SCO2795, Sugar binding secreted protein, Streptomyces coelicolor

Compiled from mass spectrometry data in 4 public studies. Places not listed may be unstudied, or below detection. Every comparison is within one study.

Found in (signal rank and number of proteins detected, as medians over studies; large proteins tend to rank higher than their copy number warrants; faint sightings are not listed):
- cultured cells — #930 of 1900 (4 studies, 470 to 1200)

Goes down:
- Streptomyces coelicolor colonies grown on SFM agar | strain 2H1A vs wild type | 2.8-fold (n=3)
- Streptomyces coelicolor colonies grown on SFM agar | strain 8H1B vs wild type | 2.6-fold (n=3)
- Streptomyces coelicolor colonies grown on SFM agar | strain 9H1A vs wild type | 1.7-fold (n=3)
- Streptomyces coelicolor colonies grown on SFM agar | strain 9H1B vs wild type | 2.6-fold (n=3)